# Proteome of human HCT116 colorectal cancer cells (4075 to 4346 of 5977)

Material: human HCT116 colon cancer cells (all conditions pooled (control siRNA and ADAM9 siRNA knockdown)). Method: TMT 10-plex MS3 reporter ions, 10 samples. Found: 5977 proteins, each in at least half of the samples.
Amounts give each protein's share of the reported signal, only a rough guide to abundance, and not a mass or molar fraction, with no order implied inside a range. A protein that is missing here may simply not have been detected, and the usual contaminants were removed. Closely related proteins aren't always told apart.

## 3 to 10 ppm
Gene,Protein
ACTR10,Actin-related protein 10
ADGRE2,Adhesion G protein-coupled receptor E2
AFAP1,Actin filament-associated protein 1
AFTPH,Aftiphilin
AGRN,Agrin
ANK3,Ankyrin-3
ANKRD40,Ankyrin repeat domain-containing protein 40
ANKZF1,tRNA endonuclease ANKZF1
AP1G2,AP-1 complex subunit gamma-like 2
AP1S3,AP-1 complex subunit sigma-3
APOBEC3F,DNA dC->dU-editing enzyme APOBEC-3F
APOOL,MICOS complex subunit MIC27
ARG2,"Arginase-2, mitochondrial"
ARHGAP19,Rho GTPase-activating protein 19
ARMH3,Armadillo-like helical domain-containing protein 3
ARSB,Arylsulfatase B
ARVCF,Splicing regulator ARVCF
ATL2,Atlastin-2
ATP7A,Copper-transporting ATPase 1
ATR,Serine/threonine-protein kinase ATR
ATXN7L3B,Ataxin-7-like protein 3B
B7Z4Q0,ADP-ribosylation factor GTPase-activating protein 3
BAP1,Ubiquitin carboxyl-terminal hydrolase BAP1
BCL2L12,Bcl-2-like protein 12
BCR/ABL,Non-specific protein-tyrosine kinase
BICD2,Protein bicaudal D homolog 2
BIRC2,Baculoviral IAP repeat-containing protein 2
BRD8,Bromodomain-containing protein 8
BSDC1,BSD domain-containing protein 1
BUD23,18S rRNA (guanine-N(7))-methyltransferase
CAVIN3,Caveolae-associated protein 3
CCNC,Cyclin-C
CCNH,Cyclin-H
CCNY,Cyclin-Y
CD99,CD99 antigen
CDK13,Cyclin dependent kinase 13
CDK7,Cyclin-dependent kinase 7
CENPH,Centromere protein H
CHMP3,Charged multivesicular body protein 3
CNNM2,Metal transporter CNNM2
COMMD1,COMM domain-containing protein 1
CRELD1,Protein disulfide isomerase CRELD1
CRELD2,Protein disulfide isomerase CRELD2
CSNK1G1,Casein kinase I isoform gamma-1
CUSTOS,Protein CUSTOS
D7RF68,non-specific serine/threonine protein kinase
DAPK3,Death-associated protein kinase 3
DAXX,Death domain-associated protein 6
DCTN6,Dynactin subunit 6
DHRS11,Dehydrogenase/reductase SDR family member 11
DHRS7B,Dehydrogenase/reductase SDR family member 7B
DHX34,Probable ATP-dependent RNA helicase DHX34
DIAPH2,Protein diaphanous homolog 2
DICER1,Endoribonuclease Dicer
DLGAP4,Disks large-associated protein 4
DNM1L,
DOK1,Docking protein 1
DPH5,Diphthine methyl ester synthase
DPH6,Diphthine--ammonia ligase
DPM3,Dolichol-phosphate mannosyltransferase subunit 3
EEF1AKMT2,EEF1A lysine methyltransferase 2
EGFL7,Epidermal growth factor-like protein 7
EHBP1,EH domain-binding protein 1
EHMT2,Histone-lysine N-methyltransferase EHMT2
EI24,Etoposide-induced protein 2.4 homolog
ELL,RNA polymerase II elongation factor ELL
ELMOD2,ELMO domain-containing protein 2
EPPK1,Epiplakin
ERBIN,Erbin
ERCC4,DNA repair endonuclease XPF
FAM120B,Constitutive coactivator of peroxisome proliferator-activated receptor gamma
FAM204A,Protein FAM204A
FARS2,"Phenylalanine--tRNA ligase, mitochondrial"
FASTKD5,"FAST kinase domain-containing protein 5, mitochondrial"
FBXO4,F-box only protein 4
FCHO2,F-BAR domain only protein 2
FER,Tyrosine-protein kinase Fer
FHIT,Bis(5'-adenosyl)-triphosphatase
FRAS1,Extracellular matrix organizing protein FRAS1
GALK2,N-acetylgalactosamine kinase
GATC,"Glutamyl-tRNA(Gln) amidotransferase subunit C, mitochondrial"
GATD1,Glutamine amidotransferase-like class 1 domain-containing protein 1
GEMIN2,Gem-associated protein 2
GLCE,D-glucuronyl C5-epimerase
GMPR,GMP reductase 1
GNG10,Guanine nucleotide-binding protein G(I)/G(S)/G(O) subunit gamma-10
GNPAT,Dihydroxyacetone phosphate acyltransferase
GOSR1,Golgi SNAP receptor complex member 1
GPT2,Alanine aminotransferase 2
GSTT2B/GSTT2,Glutathione S-transferase theta-2B
GTF2H3,General transcription factor IIH subunit 3
GUF1,"Translation factor GUF1, mitochondrial"
HAUS3,HAUS augmin-like complex subunit 3
HAUS4,HAUS augmin-like complex subunit 4
HAUS5,HAUS augmin-like complex subunit 5
HDAC8,Histone deacetylase 8
HERC1,Probable E3 ubiquitin-protein ligase HERC1
HS1BP3,HCLS1-binding protein 3
IAH1,Isoamyl acetate-hydrolyzing esterase 1 homolog
IDH3G,"Isocitrate dehydrogenase [NAD] subunit gamma, mitochondrial"
INTS10,Integrator complex subunit 10
INTS4,Integrator complex subunit 4
IP6K1,Inositol hexakisphosphate kinase 1
IQGAP3,Ras GTPase-activating-like protein IQGAP3
IRF9,Interferon regulatory factor 9
IRGQ,Immunity-related GTPase family Q protein
ISCA1,"Iron-sulfur cluster assembly 1 homolog, mitochondrial"
KCTD14,BTB/POZ domain-containing protein KCTD14
KHDRBS3,"KH domain-containing, RNA-binding, signal transduction-associated protein 3"
KIAA2013,Uncharacterized protein KIAA2013
KIF3B,Kinesin-like protein KIF3B
KTI12,Protein KTI12 homolog
LDLRAP1,Low density lipoprotein receptor adapter protein 1
LLGL1,Lethal(2) giant larvae protein homolog 1
LPCAT2,Lysophosphatidylcholine acyltransferase 2
LRATD2,Protein LRATD2
LRRC14,Leucine-rich repeat-containing protein 14
LSM1,U6 snRNA-associated Sm-like protein LSm1
MANBA,Beta-mannosidase
MAPK8IP3,C-Jun-amino-terminal kinase-interacting protein 3
MARK2,Serine/threonine-protein kinase MARK2
MED10,Mediator of RNA polymerase II transcription subunit 10
MELTF,Melanotransferrin
METTL1,tRNA (guanine-N(7)-)-methyltransferase
METTL26,Methyltransferase-like 26
MINDY3,Ubiquitin carboxyl-terminal hydrolase MINDY-3
MINK1,Misshapen-like kinase 1
MOSPD1,Motile sperm domain-containing protein 1
MPHOSPH8,M-phase phosphoprotein 8
MRPL32,Large ribosomal subunit protein bL32m
MSL1,Male-specific lethal 1 homolog
MTA3,Metastasis-associated protein MTA3
MYD88,Myeloid differentiation primary response protein MyD88
MYOC,Myocilin
NARS2,Asparaginyl-tRNA synthetase
NAT14,Probable N-acetyltransferase 14
NBEAL1,Neurobeachin-like protein 1
NCAPG2,Condensin-2 complex subunit G2
NCOR2,Nuclear receptor corepressor 2
NDC80,Kinetochore protein NDC80 homolog
NDUFAF7,"Protein arginine methyltransferase NDUFAF7, mitochondrial"
NEPRO,Nucleolus and neural progenitor protein
NHERF2,Na(+)/H(+) exchange regulatory cofactor NHE-RF2
NHSL3,NHS-like protein 3
NSD3,Histone-lysine N-methyltransferase NSD3
NUDT3,Diphosphoinositol polyphosphate phosphohydrolase 1
NUP42,Nucleoporin NUP42
NUSAP1,Nucleolar and spindle-associated protein 1
OSGEP,tRNA N6-adenosine threonylcarbamoyltransferase
OTULIN,Ubiquitin thioesterase otulin
OXR1,Oxidation resistance protein 1
P3H4,Endoplasmic reticulum protein SC65
PALD1,Paladin
PCF11,Pre-mRNA cleavage complex 2 protein Pcf11
PDCL,Phosducin-like protein
PEX5,Peroxisomal targeting signal 1 receptor
PHF20L1,PHD finger protein 20-like protein 1
PI4KA,Phosphatidylinositol 4-kinase alpha
PIKFYVE,1-phosphatidylinositol 3-phosphate 5-kinase
PLEKHM2,Pleckstrin homology domain-containing family M member 2
POLA1,DNA polymerase alpha catalytic subunit
POLR3D,DNA-directed RNA polymerase III subunit RPC4
PPIL2,RING-type E3 ubiquitin-protein ligase PPIL2
PPM1D,Protein phosphatase 1D
PPP1R12C,Protein phosphatase 1 regulatory subunit 12C
PPP1R35,Protein phosphatase 1 regulatory subunit 35
PRPF39,Pre-mRNA-processing factor 39
PRR14,Proline-rich protein 14
PRXL2B,Prostamide/prostaglandin F synthase
PSMC3IP,Homologous-pairing protein 2 homolog
PTCD2,"Pentatricopeptide repeat-containing protein 2, mitochondrial"
PTDSS1,Phosphatidylserine synthase 1
PTPRG,Receptor-type tyrosine-protein phosphatase gamma
PUM2,Pumilio homolog 2
R3HCC1,R3H and coiled-coil domain-containing protein 1
RAB33B,Ras-related protein Rab-33B
RAB4B,
RAD18,E3 ubiquitin-protein ligase RAD18
RALGAPA1,Ral GTPase-activating protein subunit alpha-1
RBM45,RNA-binding protein 45
RBM47,RNA-binding protein 47
RBM7,RNA-binding protein 7
RBMXL1,"RNA binding motif protein, X-linked-like-1"
RETREG2,Reticulophagy regulator 2
REXO1,RNA exonuclease 1 homolog
RIC8A,Chaperone Ric-8A
RNASET2,Ribonuclease T2
RRAS,Ras-related protein R-Ras
RSRC1,Serine/Arginine-related protein 53
SBF1,Myotubularin-related protein 5
SDC1,Syndecan-1
SDF2,Stromal cell-derived factor 2
SDR39U1,Epimerase family protein SDR39U1
SELENOO,"Protein adenylyltransferase SelO, mitochondrial"
SENP8,Sentrin-specific protease 8
SERAC1,Protein SERAC1
SERPINE2,Glia-derived nexin
SETD2,Histone-lysine N-methyltransferase SETD2
SFXN4,Sideroflexin-4
SHKBP1,SH3KBP1-binding protein 1
SKA1,SKA complex subunit 1
SKIL,Ski-like protein
SLAIN2,SLAIN motif-containing protein 2
SLC27A6,Long-chain fatty acid transport protein 6
SLC29A1,Equilibrative nucleoside transporter 1
SLC30A6,Zinc transporter 6
SLC33A1,Acetyl-coenzyme A transporter 1
SLC39A6,Zinc transporter ZIP6
SMAD5,Mothers against decapentaplegic homolog 5
SMARCD1,SWI/SNF-related matrix-associated actin-dependent regulator of chromatin subfamily D member 1
SMPDL3B,Acid sphingomyelinase-like phosphodiesterase 3b
SMYD3,Histone-lysine N-methyltransferase SMYD3
SNTB2,Beta-2-syntrophin
SNX18,Sorting nexin-18
SOWAHC,Ankyrin repeat domain-containing protein SOWAHC
SP3,Transcription factor Sp3
SPECC1L,Cytospin-A
STARD3NL,STARD3 N-terminal-like protein
STK11IP,Serine/threonine-protein kinase 11-interacting protein
STK38,Serine/threonine-protein kinase 38
STX6,Syntaxin-6
SURF1,Surfeit locus protein 1
TADA3,Transcriptional adapter 3
TANC1,Protein TANC1
TANK,TRAF family member-associated NF-kappa-B activator
TARS2,"Threonine--tRNA ligase, mitochondrial"
TASOR,Protein TASOR
TBC1D10A,TBC1 domain family member 10A
TBC1D17,TBC1 domain family member 17
TCF20,Transcription factor 20
TEFM,"Transcription elongation factor, mitochondrial"
TFB1M,"Dimethyladenosine transferase 1, mitochondrial"
TJP3,Tight junction protein ZO-3
TK1,"Thymidine kinase, cytosolic"
TMEM131,Transmembrane protein 131
TMEM30A,Cell cycle control protein 50A
TMUB1,Transmembrane and ubiquitin-like domain-containing protein 1
TOR1B,Torsin-1B
TRAPPC2/TRAPPC2B,Trafficking protein particle complex subunit 2
TRAPPC9,Trafficking protein particle complex subunit 9
TRIM26,Tripartite motif-containing protein 26
TRIM38,E3 ubiquitin-protein ligase TRIM38
TRIM56,E3 ubiquitin-protein ligase TRIM56
TRIR,Telomerase RNA component interacting RNase
TSC2,Tuberin
TSSC4,U5 small nuclear ribonucleoprotein TSSC4
TTC17,Tetratricopeptide repeat protein 17
TTI2,TELO2-interacting protein 2
TUT4,Terminal uridylyltransferase 4
TXNDC9,Thioredoxin domain-containing protein 9
UBE2E2,Ubiquitin-conjugating enzyme E2 E2
UGT8,2-hydroxyacylsphingosine 1-beta-galactosyltransferase
UNC13B,Protein unc-13 homolog B
URM1,Ubiquitin-related modifier 1
USE1,Vesicle transport protein USE1
USP25,Ubiquitin carboxyl-terminal hydrolase 25
UXT,Protein UXT
VMA22,Vacuolar ATPase assembly protein VMA22
VPS11,Vacuolar protein sorting-associated protein 11 homolog
VPS26C,Vacuolar protein sorting-associated protein 26C
WDR54,WD repeat-containing protein 54
WDTC1,WD and tetratricopeptide repeats protein 1
WIZ,WIZ zinc finger
WRN,Bifunctional 3'-5' exonuclease/ATP-dependent helicase WRN
XPO4,Exportin-4
ZC3H13,Zinc finger CCCH domain-containing protein 13
ZCCHC3,Zinc finger CCHC domain-containing protein 3
ZCCHC9,Zinc finger CCHC domain-containing protein 9
ZFC3H1,Zinc finger C3H1 domain-containing protein
ZFTRAF1,Zinc finger TRAF-type-containing protein 1
ZMIZ1,Zinc finger MIZ domain-containing protein 1
ZZEF1,Zinc finger ZZ-type and EF-hand domain-containing protein 1